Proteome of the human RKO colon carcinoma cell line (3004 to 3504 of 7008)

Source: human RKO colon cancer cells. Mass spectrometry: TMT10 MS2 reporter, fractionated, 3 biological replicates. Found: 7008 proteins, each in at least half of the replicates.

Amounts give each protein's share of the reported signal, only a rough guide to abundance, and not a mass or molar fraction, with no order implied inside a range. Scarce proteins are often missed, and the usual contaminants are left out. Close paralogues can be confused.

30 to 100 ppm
A0A1P0AZG4; sn-1-specific diacylglycerol lipase ABHD11 (ABHD11); Lysophosphatidylserine lipase ABHD12 (ABHD12); Phosphatidylserine lipase ABHD16A (ABHD16A); Tyrosine-protein kinase ABL1 (ABL1); Costars family protein ABRACL (ABRACL); BRCA1-A complex subunit Abraxas 1 (ABRAXAS1); Acetyl-CoA acetyltransferase, cytosolic (ACAT2); Low molecular weight phosphotyrosine protein phosphatase (ACP1); Acetyl-coenzyme A synthetase, cytoplasmic (ACSS2); Actin-related protein 10 (ACTR10); Disintegrin and metalloproteinase domain-containing protein 15 (ADAM15); Disintegrin and metalloproteinase domain-containing protein 9 (ADAM9); Alpha-adducin (ADD1); 2-aminoethanethiol dioxygenase (ADO); AF4/FMR2 family member 4 (AFF4); Adenylate kinase isoenzyme 6 (AK6); Aflatoxin B1 aldehyde reductase member 2 (AKR7A2); Delta-1-pyrroline-5-carboxylate dehydrogenase, mitochondrial (ALDH4A1); Succinate-semialdehyde dehydrogenase, mitochondrial (ALDH5A1); Chitobiosyldiphosphodolichol beta-mannosyltransferase (ALG1).
RNA demethylase ALKBH5 (ALKBH5); Anaphase-promoting complex subunit 2 (ANAPC2); Anaphase-promoting complex subunit 7 (ANAPC7); Angiopoietin-related protein 4 (ANGPTL4); Ankyrin repeat and SAM domain-containing protein 1A (ANKS1A); Anoctamin-6 (ANO6); Anthrax toxin receptor 2 (ANTXR2); Annexin A1 (ANXA1); AP-1 complex subunit beta-1 (AP1B1); AP-1 complex subunit sigma-1A (AP1S1); DCC-interacting protein 13-alpha (APPL1); Adenine phosphoribosyltransferase (APRT); ADP-ribosylation factor 5 (ARF5); ADP-ribosylation factor 6 (ARF6); Brefeldin A-inhibited guanine nucleotide-exchange protein 2 (ARFGEF2); Rho GTPase-activating protein 18 (ARHGAP18); Rho guanine nucleotide exchange factor 10 (ARHGEF10); Rho guanine nucleotide exchange factor 12 (ARHGEF12); AT-rich interactive domain-containing protein 1B (ARID1B); ADP-ribosylation factor-like protein 2 (ARL2); ADP-ribosylation factor-like protein 6-interacting protein 4 (ARL6IP4).
Armadillo repeat-containing protein 10 (ARMC10); Damage-control phosphatase ARMT1 (ARMT1); Ankyrin repeat and SOCS box protein 6 (ASB6); Activating signal cointegrator 1 complex subunit 2 (ASCC2); Argininosuccinate lyase (ASL); Cyclic AMP-dependent transcription factor ATF-1 (ATF1); Activating transcription factor 7-interacting protein 1 (ATF7IP); Cysteine protease ATG4B (ATG4B); Copper transport protein ATOX1 (ATOX1); Plasma membrane calcium-transporting ATPase 4 (ATP2B4); V-type proton ATPase subunit D (ATP6V1D); ATP synthase mitochondrial F1 complex assembly factor 1 (ATPAF1); Cell death regulator Aven (AVEN); Ubiquitin carboxyl-terminal hydrolase BAP1 (BAP1); Breast cancer anti-estrogen resistance protein 1 (BCAR1); Pre-mRNA-splicing factor SPF27 (BCAS2); Breakpoint cluster region protein (BCR); BolA-like protein 3 (BOLA3); Integrator complex assembly factor BRAT1 (BRAT1); Fanconi anemia group J protein (BRIP1); BSD domain-containing protein 1 (BSDC1).
Calcineurin-binding protein cabin-1 (CABIN1); Splicing factor Cactin (CACTIN); Calcium-binding and coiled-coil domain-containing protein 1 (CALCOCO1); Macrophage-capping protein (CAPG); Probable cysteine--tRNA ligase, mitochondrial (CARS2); Peripheral plasma membrane protein CASK (CASK); Caspase-8 (CASP8); E3 ubiquitin-protein ligase CBL (CBL); Chromobox protein homolog 2 (CBX2); Coiled-coil domain-containing protein 22 (CCDC22); Coiled-coil domain-containing protein 43 (CCDC43); Mitochondrial potassium channel (CCDC51); Coiled-coil domain-containing protein 91 (CCDC91); Cyclin-A2 (CCNA2); G2/mitotic-specific cyclin-B1 (CCNB1); CD151 antigen (CD151); Leukocyte surface antigen CD47 (CD47); Complement decay-accelerating factor (CD55); Cell division cycle protein 20 homolog (CDC20); Ubiquitin-conjugating enzyme E2 R1 (CDC34); Cell division control protein 45 homolog (CDC45).
Cell division cycle 7-related protein kinase (CDC7); Cell division cycle-associated protein 2 (CDCA2); CDK5 regulatory subunit-associated protein 2 (CDK5RAP2); Centrosomal protein of 170 kDa protein B (CEP170B); Centrosomal protein 43 (CEP43); Centrosomal protein of 55 kDa (CEP55); Chromodomain-helicase-DNA-binding protein 3 (CHD3); Chromodomain-helicase-DNA-binding protein 9 (CHD9); Calcium homeostasis endoplasmic reticulum protein (CHERP); Rab proteins geranylgeranyltransferase component A 2 (CHML); Charged multivesicular body protein 3 (CHMP3); Charged multivesicular body protein 5 (CHMP5); Probable cytosolic iron-sulfur protein assembly protein CIAO1 (CIAO1); CDGSH iron-sulfur domain-containing protein 1 (CISD1); CDGSH iron-sulfur domain-containing protein 2 (CISD2); CLK4-associating serine/arginine rich protein (CLASRP); Carboxymethylenebutenolidase homolog (CMBL); Conserved oligomeric Golgi complex subunit 5 (COG5); Carnitine O-acetyltransferase (CRAT); Protein cereblon (CRBN); Protein disulfide isomerase CRELD2 (CRELD2).
Cartilage-associated protein (CRTAP); Casein kinase I isoform delta (CSNK1D); Casein kinase I isoform gamma-1 (CSNK1G1/CSNK1G3); Casein kinase II subunit beta (CSNK2B); Cleavage stimulation factor subunit 1 (CSTF1); Cleavage stimulation factor subunit 2 (CSTF2); RNA polymerase II subunit A C-terminal domain phosphatase (CTDP1); Protein CUSTOS (CUSTOS); NADH-cytochrome b5 reductase 1 (CYB5R1); Cytochrome c (CYCS); Disheveled-associated activator of morphogenesis 1 (DAAM1); Aspartate--tRNA ligase, mitochondrial (DARS2); DAZ-associated protein 1 (DAZAP1); Lipoamide acyltransferase component of branched-chain alpha-keto acid dehydrogenase complex, mitochondrial (DBT); DDB1- and CUL4-associated factor 7 (DCAF7); mRNA-decapping enzyme 1A (DCP1A); Dynactin subunit 4 (DCTN4); Dynactin subunit 5 (DCTN5); Probable ATP-dependent RNA helicase DDX49 (DDX49); Derlin-1 (DERL1); Diacylglycerol kinase eta (DGKH).
Dehydrogenase/reductase SDR family member 4 (DHRS4); DIS3-like exonuclease 1 (DIS3L); Disks large homolog 5 (DLG5); Disks large-associated protein 4 (DLGAP4); DNA replication ATP-dependent helicase/nuclease DNA2 (DNA2); Dolichol-phosphate mannosyltransferase subunit 1 (DPM1); Transcription factor E2F4 (E2F4); Endothelin-converting enzyme 1 (ECE1); Delta(3,5)-Delta(2,4)-dienoyl-CoA isomerase, mitochondrial (ECH1); Erythroid differentiation-related factor 1 (EDRF1); Eukaryotic elongation factor 2 kinase (EEF2K); Translation initiation factor eIF2B subunit beta (EIF2B2); Eukaryotic initiation factor 4A-II (EIF4A2); Eukaryotic translation initiation factor 4E type 2 (EIF4E2); ETS-related transcription factor Elf-1 (ELF1); RNA polymerase II elongation factor ELL2 (ELL2); Elongator complex protein 4 (ELP4); ER membrane protein complex subunit 8 (EMC8); Alpha-endosulfine (ENSA); EGF domain-specific O-linked N-acetylglucosamine transferase (EOGT); Band 4.1-like protein 1 (EPB41L1).
Epoxide hydrolase 1 (EPHX1); Epsin-1 (EPN1); ERI1 exoribonuclease 3 (ERI3); Endoplasmic reticulum lectin 1 (ERLEC1); Extended synaptotagmin-2 (ESYT2); Electron transfer flavoprotein-ubiquinone oxidoreductase, mitochondrial (ETFDH); Persulfide dioxygenase ETHE1, mitochondrial (ETHE1); Ethanolamine kinase 1 (ETNK1); Envoplakin (EVPL); Exonuclease 1 (EXO1); Exosome complex component CSL4 (EXOSC1); Fumarylacetoacetase (FAH); Protein FAM76B (FAM76B); Fatty acyl-CoA reductase 1 (FAR1); Peptidyl-prolyl cis-trans isomerase FKBP1A (FKBP1A); Formin-binding protein 1-like (FNBP1L); Forkhead box protein K2 (FOXK2); FAD-dependent oxidoreductase domain-containing protein 1 (FOXRED1); Folylpolyglutamate synthase, mitochondrial (FPGS); GA-binding protein subunit beta-1 (GABPB1); N-acetylgalactosamine kinase (GALK2).
Glutaryl-CoA dehydrogenase, mitochondrial (GCDH); Ganglioside-induced differentiation-associated protein 1 (GDAP1); Glioma pathogenesis-related protein 1 (GLIPR1); Guanine nucleotide-binding protein subunit alpha-13 (GNA13); Guanine nucleotide-binding protein G(i) subunit alpha-3 (GNAI3); Bifunctional UDP-N-acetylglucosamine 2-epimerase/N-acetylmannosamine kinase (GNE); Dihydroxyacetone phosphate acyltransferase (GNPAT); Golgi integral membrane protein 4 (GOLIM4); Golgi phosphoprotein 3 (GOLPH3); Golgi phosphoprotein 3-like (GOLPH3L); Golgi SNAP receptor complex member 1 (GOSR1); Gephyrin (GPHN); Alanine aminotransferase 2 (GPT2); Transcription initiation factor IIA subunit 2 (GTF2A2); General transcription factor IIE subunit 1 (GTF2E1); General transcription factor IIH subunit 1 (GTF2H1); GTP-binding protein 1 (GTPBP1); G2 and S phase-expressed protein 1 (GTSE1); Histone H1.0 (H1-0); Histone H2A.V (H2AZ2/H2AZ1); Histone H2B type 1-J (H2BC11).
Intracellular hyaluronan-binding protein 4 (HABP4); 5'-deoxynucleotidase HDDC2 (HDDC2); Haloacid dehalogenase-like hydrolase domain-containing 5 (HDHD5); Probable E3 ubiquitin-protein ligase HERC4 (HERC4); Beta-hexosaminidase subunit alpha (HEXA); HIRA-interacting protein 3 (HIRIP3); High mobility group protein B3 (HMGB3); Homeobox protein Hox-B7 (HOXB7); Heat shock 70 kDa protein 6 (HSPA6/HSPA7); Protein HTATIP2 (HTATIP2); Isocitrate dehydrogenase [NADP], mitochondrial (IDH2); Intraflagellar transport protein 140 homolog (IFT140); U3 small nucleolar ribonucleoprotein protein IMP4 (IMP4); Inhibitor of growth protein 1 (ING1); Integrator complex subunit 4 (INTS4); Integrator complex subunit 7 (INTS7); Integrator complex subunit 9 (INTS9); Ras GTPase-activating-like protein IQGAP3 (IQGAP3); Ubiquitin-like protein ISG15 (ISG15); Isochorismatase domain-containing protein 1 (ISOC1); Junctophilin-1 (JPH1).
Histone acetyltransferase KAT2A (KAT2A); Lysine-specific demethylase 2B (KDM2B); Uncharacterized protein KIAA1143 (KIAA1143); Kinesin-like protein KIF1C (KIF1C); Kinesin-like protein KIF20A (KIF20A); Kinetochore-associated protein 1 (KNTC1); Protein KTI12 homolog (KTI12); L-2-hydroxyglutarate dehydrogenase, mitochondrial (L2HGDH); Lysosome-associated membrane glycoprotein 2 (LAMP2); Leukocyte receptor cluster member 8 (LENG8); Lipoma-preferred partner (LPP); Leucine-rich repeat-containing protein 42 (LRRC42); E3 ubiquitin-protein ligase LRSAM1 (LRSAM1); U6 snRNA-associated Sm-like protein LSm6 (LSM6); Lipolysis-stimulated lipoprotein receptor (LSR); Lysophospholipase-like protein 1 (LYPLAL1); Macoilin (MACO1); E3 ubiquitin-protein transferase MAEA (MAEA); Melanoma-associated antigen D1 (MAGED1); Dual specificity mitogen-activated protein kinase kinase 2 (MAP2K2); Dual specificity mitogen-activated protein kinase kinase 4 (MAP2K4).
Mitogen-activated protein kinase kinase kinase 4 (MAP3K4); Mitogen-activated protein kinase kinase kinase 7 (MAP3K7); Mitogen-activated protein kinase kinase kinase kinase 5 (MAP4K5); Meiosis regulator and mRNA stability factor 1 (MARF1); Methionine--tRNA ligase, mitochondrial (MARS2); Protein max (MAX); Methyl-CpG-binding domain protein 3 (MBD3); Membrane-bound acylglycerophosphatidylinositol O-acyltransferase MBOAT7 (MBOAT7); NADP-dependent malic enzyme, mitochondrial (ME3); Mediator of RNA polymerase II transcription subunit 14 (MED14); Mediator of RNA polymerase II transcription subunit 16 (MED16); Mediator of RNA polymerase II transcription subunit 23 (MED23); Mediator of RNA polymerase II transcription subunit 6 (MED6); Protein MEMO1 (MEMO1); tRNA N(3)-cytidine methyltransferase METTL2A (METTL2A); N(6)-adenosine-methyltransferase catalytic subunit METTL3 (METTL3); Mitochondrial fission factor (MFF); Alpha-1,6-mannosylglycoprotein 6-beta-N-acetylglucosaminyltransferase A (MGAT5); MHC class I polypeptide-related sequence A (MICA); Ubiquitin carboxyl-terminal hydrolase MINDY-3 (MINDY3); Misshapen-like kinase 1 (MINK1).
Large ribosomal subunit protein uL11m (MRPL11); Large ribosomal subunit protein bL17m (MRPL17); Large ribosomal subunit protein mL43 (MRPL43); Large ribosomal subunit protein uL29m (MRPL47); Large ribosomal subunit protein mL50 (MRPL50); Large ribosomal subunit protein mL66 (MRPS18A); Small ribosomal subunit protein uS2m (MRPS2); Small ribosomal subunit protein bS21m (MRPS21); Small ribosomal subunit protein mS25 (MRPS25); Small ribosomal subunit protein bS1m (MRPS28); Large ribosomal subunit protein mL65 (MRPS30); Ribosome-recycling factor, mitochondrial (MRRF); Methenyltetrahydrofolate synthase domain-containing protein (MTHFSD); Phosphatidylinositol-3,5-bisphosphate 3-phosphatase MTMR2 (MTMR2); Multivesicular body subunit 12B (MVB12B); Unconventional myosin-Vb (MYO5B); Myoferlin (MYOF); NEDD4-binding protein 3 (N4BP3); N-alpha-acetyltransferase 16, NatA auxiliary subunit (NAA16); Asparaginyl-tRNA synthetase (NARS2); Neuron navigator 1 (NAV1).
NADH dehydrogenase [ubiquinone] 1 alpha subcomplex subunit 5 (NDUFA5); Complex I intermediate-associated protein 30, mitochondrial (NDUFAF1); NADH dehydrogenase [ubiquinone] 1 beta subcomplex subunit 10 (NDUFB10); NADH dehydrogenase [ubiquinone] 1 subunit C2 (NDUFC2); Adaptin ear-binding coat-associated protein 2 (NECAP2); Nuclear envelope integral membrane protein 1 (NEMP1); Cysteine desulfurase (NFS1); Peptide-N(4)-(N-acetyl-beta-glucosaminyl)asparagine amidase (NGLY1); Na(+)/H(+) exchange regulatory cofactor NHE-RF2 (NHERF2); Deaminated glutathione amidase (NIT1); Nucleolar protein 12 (NOL12); U3 small nucleolar RNA-associated protein NOL7 (NOL7); Nucleolar protein 9 (NOP9); Neurogenic locus notch homolog protein 1 (NOTCH1); Neuroplastin (NPTN); Kinetochore protein Nuf2 (NUF2); Nucleolar and spindle-associated protein 1 (NUSAP1); Nuclear transport factor 2 (NUTF2); Centriole and centriolar satellite protein OFD1 (OFD1); Oxysterol-binding protein-related protein 2 (OSBPL2); Ubiquitin thioesterase OTUB1 (OTUB1).
OTU domain-containing protein 4 (OTUD4); Proteasomal ATPase-associated factor 1 (PAAF1); Serine/threonine-protein kinase PAK 1 (PAK1); Serine/threonine-protein kinase PAK 4 (PAK4); Protein PALS1 (PALS1); 4'-phosphopantetheine phosphatase (PANK4); Poly(A) polymerase gamma (PAPOLG); Poly(rC)-binding protein 1 (PCBP1); Phosphatidylcholine transfer protein (PCTP); Phosducin-like protein 3 (PDCL3); Pyruvate dehydrogenase protein X component, mitochondrial (PDHX); [Pyruvate dehydrogenase [acetyl-transferring]]-phosphatase 1, mitochondrial (PDP1); p53 and DNA damage-regulated protein 1 (PDRG1); Phosphatidylethanolamine-binding protein 1 (PEBP1); Peroxisomal ATPase PEX1 (PEX1); Peroxisomal targeting signal 1 receptor (PEX5); Prefoldin subunit 1 (PFDN1); Phosphorylated adapter RNA export protein (PHAX); Polyhomeotic-like protein 2 (PHC2); PHD finger protein 14 (PHF14); Histone lysine demethylase PHF8 (PHF8).
Phosphorylase b kinase regulatory subunit beta (PHKB); Pleckstrin homology-like domain family B member 1 (PHLDB1); Phosphatidylinositol 3-kinase regulatory subunit beta (PIK3R2); Serine/threonine-protein kinase N1 (PKN1); Plakophilin-4 (PKP4); Phospholipase B-like 1 (PLBD1); Pleckstrin-2 (PLEK2); Plasminogen receptor (KT) (PLGRKT); Phosphomevalonate kinase (PMVK); GDP-fucose protein O-fucosyltransferase 2 (POFUT2); Protein O-glucosyltransferase 2 (POGLUT2); Protein O-glucosyltransferase 3 (POGLUT3); DNA polymerase delta subunit 2 (POLD2); DNA polymerase delta subunit 3 (POLD3); DNA polymerase epsilon subunit 4 (POLE4); DNA-directed RNA polymerase I subunit RPA49 (POLR1E); DNA-directed RNA polymerase II subunit RPB3 (POLR2C); DNA-directed RNA polymerases I, II, and III subunit RPABC1 (POLR2E); DNA-directed RNA polymerase III subunit RPC5 (POLR3E); DNA-directed RNA polymerase, mitochondrial (POLRMT); Nuclear envelope pore membrane protein POM 121 (POM121).
RING-type E3 ubiquitin-protein ligase PPIL2 (PPIL2); Peptidyl-prolyl cis-trans isomerase-like 3 (PPIL3); Protein phosphatase 1A (PPM1A); Protein phosphatase inhibitor 2 (PPP1R2/PPP1R2B); Serine/threonine-protein phosphatase 2A 56 kDa regulatory subunit gamma isoform (PPP2R5C); Protein phosphatase 3 catalytic subunit alpha (PPP3CA); Serine/threonine-protein phosphatase 6 regulatory subunit 1 (PPP6R1); Serine/threonine-protein phosphatase 6 regulatory subunit 2 (PPP6R2); Pre-mRNA-splicing factor 18 (PRPF18); Proteasome assembly chaperone 2 (PSMG2); N-acetyltaurine hydrolase (PTER); Tyrosine-protein phosphatase non-receptor type 9 (PTPN9); Putative peptidyl-tRNA hydrolase PTRHD1 (PTRHD1); Pseudouridylate synthase PUS7L (PUS7L); PWWP domain-containing protein 2A (PWWP2A); Pyrroline-5-carboxylate reductase 2 (PYCR2); R3H domain-containing protein 1 (R3HDM1); Ras-related protein Rab-12 (RAB12); Ras-related protein Rab-1B (RAB1B); Ras-related protein Rab-3B (RAB3B); Ras-related protein Rab-5C (RAB5C).
Rab9 effector protein with kelch motifs (RABEPK); RalA-binding protein 1 (RALBP1); Ran-binding protein 9 (RANBP9); Ras-related protein Rap-2c (RAP2C); Ribonucleoprotein PTB-binding 2 (RAVER2); Histone-binding protein RBBP7 (RBBP7); RanBP-type and C3HC4-type zinc finger-containing protein 1 (RBCK1); RNA-binding protein 7 (RBM7); REST corepressor 1 (RCOR1); All-trans-retinol 13,14-reductase (RETSAT); RANBP2-like and GRIP domain-containing protein 8 (RGPD8); Rho-related GTP-binding protein RhoG (RHOG); Ras and Rab interactor 1 (RIN1); Regulator of microtubule dynamics protein 3 (RMDN3); E3 ubiquitin-protein transferase RMND5A (RMND5A); Ribonuclease H2 subunit A (RNASEH2A); Replication protein A 32 kDa subunit (RPA2); Ribosome production factor 1 (RPF1); Large ribosomal subunit protein eL38 (RPL38); Ribosomal protein uL30-like (RPL7L1); Ribonuclease P protein subunit p30 (RPP30).
Ribonuclease P protein subunit p38 (RPP38); Regulation of nuclear pre-mRNA domain-containing protein 1A (RPRD1A); Small ribosomal subunit protein eS26 (RPS26/RPS26P11); RNA polymerase I-specific transcription initiation factor RRN3 (RRN3/RRN3P2); Lysine-specific demethylase 9 (RSBN1); Serine/Arginine-related protein 53 (RSRC1); Reticulon-4 (RTN4); NAD(P)H oxidoreductase RTN4IP1, mitochondrial (RTN4IP1); RWD domain-containing protein 1 (RWDD1); Scavenger receptor class B member 1 (SCARB1); Stromal cell-derived factor 2-like protein 1 (SDF2L1); Protein transport protein Sec61 subunit beta (SEC61B); Selenoprotein S (SELENOS); Sentrin-specific protease 3 (SENP3); Septin-8 (SEPTIN8); Small EDRK-rich factor 2 (SERF2); Serine incorporator 1 (SERINC1); Histone-lysine N-methyltransferase SETDB1 (SETDB1); Splicing factor 3B subunit 4 (SF3B4); Scm-like with four MBT domains protein 1 (SFMBT1); Adapter SH3BGRL (SH3BGRL).
Apoptosis regulatory protein Siva (SIVA1); Superkiller complex protein 8 (SKIC8); Monocarboxylate transporter 4 (SLC16A3); Mitochondrial 2-oxoglutarate/malate carrier protein (SLC25A11); Electrogenic aspartate/glutamate antiporter SLC25A12, mitochondrial (SLC25A12); Mitochondrial thiamine pyrophosphate carrier (SLC25A19); Long-chain fatty acid transport protein 2 (SLC27A2); Solute carrier family 2, facilitated glucose transporter member 1 (SLC2A1); Zinc transporter ZIP10 (SLC39A10); Metal cation symporter ZIP14 (SLC39A14); Y+L amino acid transporter 2 (SLC7A6); Small acidic protein (SMAP); Stromal membrane-associated protein 1 (SMAP1); SWI/SNF-related matrix-associated actin-dependent regulator of chromatin subfamily B member 1 (SMARCB1); Survival motor neuron protein (SMN1); U1 small nuclear ribonucleoprotein C (SNRPC); Small nuclear ribonucleoprotein F (SNRPF); Sp110 nuclear body protein (SP110); Spastin (SPAST); Signal peptidase complex subunit 1 (SPCS1); Maspardin (SPG21).
Kunitz-type protease inhibitor 1 (SPINT1); Proto-oncogene tyrosine-protein kinase Src (SRC); Signal recognition particle 19 kDa protein (SRP19); Serine/arginine-rich splicing factor 11 (SRSF11); Serine/threonine-protein kinase 38 (STK38); Syntaxin-5 (STX5); Syntaxin-8 (STX8); Syntaxin-binding protein 2 (STXBP2); Syntaxin-binding protein 4 (STXBP4); SUN domain-containing protein 1 (SUN1); Surfeit locus protein 4 (SURF4); Pre-mRNA-splicing factor SYF2 (SYF2); Synaptojanin-1 (SYNJ1); TGF-beta-activated kinase 1 and MAP3K7-binding protein 1 (TAB1); Transforming acidic coiled-coil-containing protein 2 (TACC2); Transcription initiation factor TFIID subunit 1 (TAF1/TAF1L); Transcription initiation factor TFIID subunit 4 (TAF4); Transcription initiation factor TFIID subunit 6 (TAF6); Tyrosyl-DNA phosphodiesterase 1 (TDP1); Testis-expressed protein 264 (TEX264); Dimethyladenosine transferase 2, mitochondrial (TFB2M).
52 kDa repressor of the inhibitor of the protein kinase (THAP12); THO complex subunit 6 (THOC6); Mitochondrial import inner membrane translocase subunit Tim10 (TIMM10); Mitochondrial import inner membrane translocase subunit Tim23 (TIMM23/TIMM23B); Mitochondrial import inner membrane translocase subunit Tim8 B (TIMM8B); Mitochondrial import inner membrane translocase subunit Tim9 (TIMM9); Metalloproteinase inhibitor 1 (TIMP1); Transmembrane emp24 domain-containing protein 7 (TMED7); Trimethyllysine dioxygenase, mitochondrial (TMLHE); Tumor necrosis factor receptor superfamily member 10A (TNFRSF10A); Tumor necrosis factor receptor superfamily member 12A (TNFRSF12A); TNFAIP3-interacting protein 1 (TNIP1); Target of EGR1 protein 1 (TOE1); Target of Myb1 membrane trafficking protein (TOM1); Torsin-1B (TOR1B); Torsin-4A (TOR4A); Thiopurine S-methyltransferase (TPMT); Trafficking protein particle complex subunit 5 (TRAPPC5); E3 ubiquitin-protein ligase TRIM21 (TRIM21); E3 ubiquitin-protein ligase TRIM41 (TRIM41); tRNA (guanine(10)-N(2))-methyltransferase TRMT11 (TRMT11).
tRNA (guanine(27)-N(2))-dimethyltransferase (TRMT1L); tRNA (uracil-5-)-methyltransferase homolog A (TRMT2A); Hamartin (TSC1); Testis-specific Y-encoded-like protein 1 (TSPYL1); TELO2-interacting protein 2 (TTI2); Tubulin beta-3 chain (TUBB3); Thioredoxin domain-containing protein 12 (TXNDC12); Thioredoxin domain-containing protein 9 (TXNDC9); Thioredoxin-like protein 4A (TXNL4A); Uveal autoantigen with coiled-coil domains and ankyrin repeats (UACA); Ubiquitin-associated and SH3 domain-containing protein B (UBASH3B); Ubiquitin-conjugating enzyme E2 T (UBE2T); UL16-binding protein 2 (ULBP2/RAET1L/RAET1G); Ubiquinol-cytochrome c reductase complex assembly factor 2 (UQCC2); Up-regulator of cell proliferation (URGCP); Unconventional prefoldin RPB5 interactor 1 (URI1); Vesicle transport protein USE1 (USE1); Ubiquitin carboxyl-terminal hydrolase 25 (USP25); Something about silencing protein 10 (UTP3); Vacuolar protein sorting-associated protein 16 homolog (VPS16); Vacuolar protein-sorting-associated protein 25 (VPS25).
WW domain-binding protein 2 (WBP2); WD repeat-containing protein 18 (WDR18); WD repeat-containing protein 37 (WDR37); tRNA (34-2'-O)-methyltransferase regulator WDR6 (WDR6); NEDD4-like E3 ubiquitin-protein ligase WWP2 (WWP2); Transcriptional coactivator YAP1 (YAP1); YEATS domain-containing protein 2 (YEATS2); YEATS domain-containing protein 4 (YEATS4); Splicing factor YJU2 (YJU2); Zinc finger and BTB domain-containing protein 24 (ZBTB24); Zinc finger C3HC-type protein 1 (ZC3HC1); Abscission/NoCut checkpoint regulator (ZFYVE19); Zinc fingers and homeoboxes protein 2 (ZHX2); Zinc finger protein 106 (ZNF106); Zinc finger protein 318 (ZNF318); Zinc finger protein 48 (ZNF48); Zinc finger protein 503 (ZNF503); Zinc finger protein 655 (ZNF655).